## N-(3-Acetamidopropyl)pyrrolidin-2-one

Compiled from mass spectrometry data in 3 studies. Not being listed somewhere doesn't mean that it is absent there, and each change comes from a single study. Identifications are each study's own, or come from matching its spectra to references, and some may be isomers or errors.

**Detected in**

- blood serum (Homo sapiens); 2 studies
- blood plasma (Homo sapiens); 1 study
- urine (Homo sapiens); 1 study